C2CD2 (C2 domain-containing protein 2) in Homo sapiens [Q9Y426]

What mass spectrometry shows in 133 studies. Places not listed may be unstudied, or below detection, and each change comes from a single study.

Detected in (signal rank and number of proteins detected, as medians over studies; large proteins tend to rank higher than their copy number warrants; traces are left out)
• RKO cells  rank 790 of 6100 (6 studies, 350 to 1000)
• carotid atherosclerotic plaque  rank 810 of 4400 (1 study)
• adrenal medulla  rank 690 of 2400 (1 study)
• visceral adipose tissue  rank 850 of 2300 (1 study)
• adrenal gland  rank 1500 of 6300 (3 studies, 1500 to 1800)
• granulosa cells  rank 1200 of 4000 (4 studies, 800 to 1500)
• subcutaneous adipose tissue  rank 1200 of 3900 (3 studies, 260 to 2200)
• SK-BR-3 cells  rank 1700 of 5700 (2 studies, 1500 to 2000)
• MDA-MB-231-LM2 cells  rank 1700 of 5600 (1 study)
• kidney  rank 2000 of 6400 (1 study)
• adipocytes  rank 1600 of 3700 (2 studies, 880 to 2300)
• metastatic pancreatic ductal adenocarcinoma tumor  rank 2200 of 7000 (1 study)
• prefrontal cortex  rank 2500 of 8500 (1 study)
• high-grade glioma  rank 2000 of 4600 (1 study)
• white matter  rank 2500 of 6900 (1 study)
• BT-20 cells  rank 2800 of 8100 (1 study)
• perirhinal cortex  rank 2200 of 4900 (1 study)
• pancreatic cancer cells  rank 2700 of 6300 (1 study)
• PC-3 cells  rank 2800 of 6600 (8 studies, middle half 2600 to 3000)
• entorhinal cortex  rank 2400 of 4800 (1 study)
• temporal lobe  rank 2200 of 3800 (1 study)
• SaOS-2 cells  rank 3000 of 7000 (1 study)
• parietal cortex  rank 2300 of 3700 (1 study)
• frontal cortex  rank 2700 of 5300 (2 studies, 1700 to 3800)
• mesenchymal stem cells  rank 3000 of 6300 (1 study)
• thoracic aorta  rank 3200 of 6800 (1 study)
• MCF10A cells  rank 3200 of 6400 (2 studies, 2000 to 4300)
• SK-MEL-28 cells  rank 4100 of 11000 (1 study)
• ovarian tumor  rank 3500 of 7300 (1 study)
• 451Lu cells  rank 2600 of 4000 (1 study)
• dermal fibroblasts  rank 3300 of 5900 (1 study)
• U-87 MG cells  rank 3800 of 7900 (2 studies, 3200 to 4500)
• tumor pericytes  rank 3300 of 5600 (1 study)
• glioma stem cells  rank 4100 of 8500 (2 studies, 2200 to 6100)
• organotypic epidermis  rank 3700 of 6700 (1 study)
• Hs 578T cells  rank 3400 of 5800 (1 study)
• MDA-MB-468 cells  rank 3800 of 6700 (3 studies, 1800 to 4000)
• LNCaP cells  rank 4400 of 8800 (1 study)
• temporal cortex  rank 3500 of 5300 (1 study)
• OV231 cells  rank 4100 of 7200 (1 study)
• HT-1080 cells  rank 4500 of 8200 (1 study)
• hippocampus  rank 3600 of 5300 (1 study)
• pericytes  rank 4100 of 6500 (1 study)
• liver sinusoidal endothelial cells  rank 4200 of 6800 (1 study)
• BT-474 cells  rank 4500 of 7700 (2 studies, 2300 to 6700)
• foreskin fibroblasts  rank 4400 of 7200 (1 study)
• urothelial cells  rank 4500 of 7500 (1 study)
• LS180 cells  rank 5400 of 11000 (1 study)
• urothelial cells (Homo sapiens with BK polyomavirus)  rank 4500 of 7500 (1 study)
• MDA-MB-231 cells  rank 4700 of 8000 (4 studies, 2200 to 5900)
• bone marrow mesenchymal stromal cells  rank 4000 of 5800 (1 study)
• renal proximal tubular epithelial cells  rank 4600 of 7500 (1 study)
• HepG2 cells  rank 4700 of 7800 (3 studies, 3000 to 5300)
• OVCAR-3 cells  rank 4600 of 7300 (1 study)
• pancreatic tumor  rank 4700 of 7600 (1 study)
• OV81.2 cells  rank 4600 of 7200 (1 study)
• HFFF-TERT fibroblasts (Homo sapiens with Human betaherpesvirus 5)  rank 4800 of 7800 (1 study)
• cardiac endothelial cells  rank 5000 of 8400 (1 study)
• renal proximal tubular epithelial cells (Homo sapiens with BK polyomavirus)  rank 4800 of 7500 (1 study)
• HAP1 cells  rank 5000 of 8300 (2 studies, 3600 to 6400)
• breast  rank 4700 of 7300 (1 study)
• articular chondrocytes  rank 4700 of 7200 (1 study)
• A549 cells (Homo sapiens with Influenza A virus)  rank 5100 of 8600 (1 study)
• N/TERT-1 keratinocytes  rank 4600 of 6900 (1 study)
• kidney endothelial cells  rank 5100 of 8500 (1 study)
• pericytes (Homo sapiens with Severe acute respiratory syndrome coronavirus 2)  rank 4500 of 6500 (1 study)
• TIG-3 cells  rank 4500 of 6700 (1 study)
• pericytes (Homo sapiens with Human immunodeficiency virus 1 with Severe acute respiratory syndrome coronavirus 2)  rank 4500 of 6500 (1 study)
• hTERT RPE-1 cells  rank 4700 of 7100 (1 study)
• colon organoids  rank 4900 of 7400 (1 study)
• lung  rank 5600 of 9800 (2 studies, 5000 to 6200)
• cholangiocytes  rank 4900 of 7500 (1 study)
• GAMG cells  rank 4900 of 7400 (1 study)
• SU.86.86 cells  rank 5100 of 7900 (1 study)
• HEK293 cells  rank 5500 of 9000 (3 studies, 4900 to 6200)
• HUVEC  rank 5000 of 7500 (2 studies, 4500 to 5500)
• SW480 cells  rank 5500 of 8800 (2 studies, 5000 to 5900)
• lung endothelial cells  rank 5400 of 8500 (1 study)
• HFFF-TERT fibroblasts (Homo sapiens with human cytomegalovirus)  rank 5100 of 7300 (1 study)
• brain endothelial cells  rank 5500 of 8500 (1 study)
• HCT116 cells  rank 5700 of 8500 (4 studies, 4900 to 5800)
• aortic endothelial cells  rank 5800 of 8600 (1 study)
• NCI-H660 cells  rank 6100 of 9500 (1 study)
• 1321N1 cells  rank 6600 of 11000 (1 study)
• blood outgrowth endothelial cells  rank 5800 of 8300 (1 study)
• trophectoderm-like cells  rank 5900 of 8600 (1 study)
• embryoid bodies  rank 6000 of 8900 (1 study)
• endothelial colony forming cells  rank 5800 of 8300 (1 study)
• iPSC-derived cardiomyocytes  rank 6700 of 11000 (1 study)
• liver endothelial cells  rank 5900 of 8400 (1 study)
• kidney tubular epithelial cells  rank 6200 of 9200 (1 study)
• prostate cancer cells  rank 6600 of 9600 (1 study)
• colorectal tumor  rank 6700 of 10000 (1 study)
• Huh7 cells  rank 7300 of 11000 (1 study)

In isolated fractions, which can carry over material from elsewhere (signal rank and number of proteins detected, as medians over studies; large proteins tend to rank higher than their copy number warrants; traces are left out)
• angular gyrus, sarkosyl-insoluble fraction  rank 1200 of 7500 (1 study)
• cerebral cortex, microvessels  rank 1100 of 6100 (1 study)
• PC-3 cells, membranes  rank 1300 of 4600 (1 study)

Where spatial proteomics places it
• endoplasmic reticulum  MRC-5 cells, iNeurons

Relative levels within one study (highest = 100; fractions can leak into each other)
• thyroid cancer cells 100, central nervous system cancer cell lines 74, pleura cancer cell lines 63, urinary tract cancer cells 51, down to biliary tract cancer cell lines 14
• SK-BR-3 cells 100, HCC1187 cells 68, HCC70 cells 59, HCC1569 cells 52, down to LCC2 cells 26
• BT-20 cells 100, T47D cells 64, HCC1419 cells 59, MDA-MB-157 cells 55, down to MCF7 cells 30
• MDA-MB-468 cells 100, SUM185PE cells 91, MDA-MB-231 cells 63, HCC1599 cells 57, down to MDA-MB-453 cells 33
• RKO cells 100, HT-29 cells 14, induced pluripotent stem cells 13
• TANOUE cells 100, MHH-CALL-2 cells 58, CCRF-SB cells 54, COG-LL-356h cells 54, down to RPMI-8402 cells 5
• adipocytes 100, white adipose tissue 98, stromal vascular fraction 37
• SH-SY5Y cells 100, NBL-S cells 41

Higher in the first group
• 6 Gy irradiation (48 h) vs untreated, in PBRM1 knockout cells — human 1BR3-hTERT immortalized fibroblasts — 1.6x (n=2)
• 22Rv1 prostate cancer cells vs benign RWPE-1 cells, both in MEM — human 22Rv1 prostate cancer cells vs human RWPE-1 benign prostate epithelial cells — 2.1x (n=3)
• ITM2B knockdown vs control — migrasomes purified from human 786-O renal carcinoma cells — 2.1x (n=3)
• osteogenic induction for 14 days vs growth medium (day 0), mock control cells — human ASC/TERT1 adipose-derived mesenchymal stem cells carrying an empty vector — 2x (n=3)
• rosiglitazone vs solvent control — adipocytes differentiated in culture from stromal vascular fraction cells of human subcutaneous adipose tissue — 5.3x (n=7)
• WEHI-092 (10 µM, 6 h) vs DMSO — human DLD-1 colorectal cancer cells — 1.7x (n=5)
• WEHI-092 (6 h) vs DMSO — human DLD-1 colorectal adenocarcinoma cells — 1.7x (n=5)
• embryoid body differentiation vs undifferentiated stem cells — embryoid bodies differentiated from human H9 embryonic stem cells vs human H9 embryonic stem cells — 1.4x (n=3)
• embryoid body differentiation vs undifferentiated stem cells — embryoid bodies differentiated from human HS980 embryonic stem cells vs human HS980 embryonic stem cells — 2.1x (n=3)
• TGFB1 (10 ng/mL, 48 h) vs untreated — human HCCLM3 hepatocellular carcinoma cells — 1.6x (n=3)
• CD44 siRNA knockdown vs control — human Hs578T breast cancer cells — 1.4x (n=3)
• Ngn2-induced neurons (18 days) vs hiPSCs — human hiPSC-derived Ngn2-induced neurons vs human hiPSCs — 2x (n=2)
• day 14 of neuronal induction vs undifferentiated iPSCs — human iPSC-derived cells carrying doxycycline-inducible NGN2, cultured feeder-free — 1.6x (n=3)
• day 21 of neuronal differentiation vs undifferentiated iPSCs — human KOLF2.1J iPSCs differentiated into neurons in culture — 1.8x (n=5)
• day 28 of neuronal differentiation vs undifferentiated iPSCs — human KOLF2.1J iPSCs differentiated into neurons in culture — 2.2x (n=5)
• day 7 of differentiation vs day 0 iPSCs — human Ff-I01 iPSCs differentiated into hepatocyte-like cells in 2D culture — 4.6x (n=3)
• day 9 of differentiation vs day 0 iPSCs — human Ff-I01 iPSCs differentiated into hepatocyte-like cells in 2D culture — 4.6x (n=3)
• day 11 of differentiation vs day 0 iPSCs — human Ff-I01 iPSCs differentiated into hepatocyte-like cells in 2D culture — 5x (n=3)
• day 13 of differentiation vs day 0 iPSCs — human Ff-I01 iPSCs differentiated into hepatocyte-like cells in 2D culture — 4.4x (n=3); this study has 2 more such comparisons
• erdafitinib-resistant vs parental — human JMSU1 bladder cancer cells — 1.6x (n=3)
• LNCaP prostate cancer cells vs benign RWPE-1 cells, both in MEM — human LNCaP prostate cancer cells vs human RWPE-1 benign prostate epithelial cells — 1.8x (n=3)
• CL1-5 cell line vs CL1-0 cell line — membrane proteins from human lung adenocarcinoma cell lines — 7.6x (n=3)
• palbociclib (7 days) vs DMSO, in serum-containing medium — human MDA-MB-231 breast cancer cells — 1.4x (n=2)
• PC3 prostate cancer cells vs benign RWPE-1 cells, both in MEM — human PC3 prostate cancer cells vs human RWPE-1 benign prostate epithelial cells — 9.9x (n=3)
• 1 mM glyoxal (48 h) vs untreated — primary human umbilical vein endothelial cells (HUVEC) — 2x (n=4)
• TBXT-inhibiting DARPin D4 vs control DARPin E3_5, both with IGFBP3 knockout — human UM-Chor1 chordoma cells expressing Cas9 — 1.5x (n=3)

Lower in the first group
• triple-negative breast tumor vs matched adjacent non-tumor tissue — surgically resected breast tissue from patients with triple-negative breast cancer — 2.4x (n=9)
• SDHA knockout vs control — human HEK293 cells — 1.7x (n=3)
• day 1 vs day 0 of neuronal differentiation — H9 human embryonic stem cells differentiating into induced neurons by NGN2 induction — 1.7x (n=2)
• day 2 vs day 0 of neuronal differentiation — H9 human embryonic stem cells differentiating into induced neurons by NGN2 induction — 1.4x (n=2)
• day 4 vs day 0 of neuronal differentiation — H9 human embryonic stem cells differentiating into induced neurons by NGN2 induction — 1.9x (n=2)
• day 6 vs day 0 of neuronal differentiation — H9 human embryonic stem cells differentiating into induced neurons by NGN2 induction — 2.1x (n=2); this study has 3 more such comparisons
• iPSC 201B7 vs parental dermal fibroblasts — human induced pluripotent stem cells 201B7 vs human dermal fibroblasts HDF1388 in culture — 2.2x (n=3)
• day 3 of neuronal differentiation vs undifferentiated iPSCs — human KOLF2.1J iPSCs differentiated into neurons in culture — 1.5x (n=5)
• day 10 of neuronal differentiation vs undifferentiated iPSCs — human KOLF2.1J iPSCs differentiated into neurons in culture — 2.4x (n=5)
• WEHI-092 (6 h) vs DMSO — human MDA-MB-231 breast cancer cells — 1.7x (n=5)
• day 3 vs day 0 of neuronal induction, 2D culture — human ReNcell neural stem cells differentiated into neurons — 1.5x (n=2)
• day 8 vs day 0 of neuronal induction, 2D culture — human ReNcell neural stem cells differentiated into neurons — 1.5x (n=2)
• day 18 vs day 0 of neuronal induction, 2D culture — human ReNcell neural stem cells differentiated into neurons — 1.5x (n=2)
• day 3 vs day 0 of neuronal induction, 3D culture — human ReNcell neural stem cells differentiated into neurons — 1.6x (n=2)
• day 18 vs day 0 of neuronal induction, 3D culture — human ReNcell neural stem cells differentiated into neurons — 1.6x (n=2)
• vemurafenib-resistant vs vemurafenib-sensitive parental cells — human RKO colon carcinoma cells — 11x (n=7)
• 10 µM TBBPA vs DMSO (8 days) — in vitro differentiated human SGBS adipocytes — 2.3x (n=4)

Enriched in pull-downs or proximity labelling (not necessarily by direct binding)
• wild-type KRAS PhastID pull-down vs no-bait control — PhastID proximity-labeling streptavidin pull-downs from human A549 cells — 76x (n=3)
• KRAS G12C PhastID pull-down vs no-bait control — PhastID proximity-labeling streptavidin pull-downs from human A549 cells — 46x (n=3)
• KRAS G12D PhastID pull-down vs no-bait control — PhastID proximity-labeling streptavidin pull-downs from human A549 cells — 34x (n=3)
• KRAS G12V PhastID pull-down vs no-bait control — PhastID proximity-labeling streptavidin pull-downs from human A549 cells — 14x (n=3)
• Flag-YTHDC1 pull-down vs empty vector pull-down — anti-FLAG pull-downs from human HEK293T cells — quantified only in YTHDC1 WT (n=3)
• HILPDA-TurboID pull-down vs NES-TurboID pull-down — streptavidin pull-downs from human RCC4 clear cell renal carcinoma cells expressing TurboID fusions — 2.1x (n=2)

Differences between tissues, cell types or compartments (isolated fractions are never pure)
• primary adipocytes vs stromal vascular fraction — Homo sapiens — 2.6x higher (n=7)
• isolated cerebral vessels vs bulk cortical tissue — cortical brain tissue of healthy adult humans — 3.9x higher (n=4)
• RKO cells vs iPSCs — Homo sapiens — 7.5x higher (n=3)
• whole adipose tissue vs stromal vascular fraction — Homo sapiens — 2.8x higher (n=7)

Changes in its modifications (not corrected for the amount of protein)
• S435 phosphorylation (Q9Y426): DYRK1B-SFB overexpression (doxycycline, 36 h) vs DYRK1B control line — human RPE1 epithelial cells — 2.1x higher (n=2)
• S435 phosphorylation (Q9Y426): DYRK1A(WT)-SFB overexpression vs parental — human RPE-1 retinal pigment epithelial cells — 2.4x higher (n=4)
• S435 phosphorylation (Q9Y426): kinase-dead DYRK1A(K188R)-SFB vs wild-type DYRK1A-SFB overexpression — human RPE-1 retinal pigment epithelial cells — 2.9x lower (n=4)
• S441 phosphorylation (Q9Y426): 30 min anti-IgM stimulation vs unstimulated, both with DMSO solvent — human BL-2 Burkitt lymphoma cells — 1.4x lower (n=2)
• S441 phosphorylation (Q9Y426): 10% serum (10 min) vs untreated — human cardiac myocytes (HCM) in culture — 1.6x lower (n=4)
• S441 phosphorylation (Q9Y426): 10% serum (10 min) vs untreated — human DLD-1 cells — 1.6x lower (n=4)
• S441 phosphorylation (Q9Y426): 10% serum (10 min) vs untreated — human HaCaT cells — 2.7x lower (n=4)
• S441 phosphorylation (Q9Y426): copanlisib (24 h) vs vehicle control (24 h) — human pancreatic ductal adenocarcinoma cells — 1.7x lower (n=3)
• S457 phosphorylation (Q9Y426): 10% serum (10 min) vs untreated — human cardiac myocytes (HCM) in culture — 2.4x lower (n=4)
• S511 phosphorylation (Q9Y426): cisplatin for 24 h vs untreated, V5 control cells — human OVCAR5 ovarian cancer cells — 1.8x lower (n=4)
• S511 phosphorylation (Q9Y426): cisplatin for 24 h vs untreated, V5-CT45 cells — human OVCAR5 ovarian cancer cells — 1.8x lower (n=4)
• S519 phosphorylation (Q9Y426): vvDD-IL2 vaccinia virus infection vs mock — human PANC-1 pancreatic carcinoma cells — 1.5x lower (n=4)
• S581 phosphorylation (Q9Y426): vvDD-IL2 vaccinia virus infection vs mock — human PANC-1 pancreatic carcinoma cells — 1.6x lower (n=4)
• S649 phosphorylation (Q9Y426): HBSS starvation (1 h) vs fed DMEM — human A549 cells — 1.7x lower (n=6)
• S649 phosphorylation (Q9Y426): monkeypox virus infection (12 h) vs mock — human foreskin fibroblast HFF-1 cells — 1.8x lower (n=5)
• S662 phosphorylation (Q9Y426): 10% serum (10 min) vs untreated — human ML-1 cells — 2.4x lower (n=4)
• T445 phosphorylation (Q9Y426): 10% serum (10 min) vs untreated — human cardiac myocytes (HCM) in culture — 3x higher (n=4)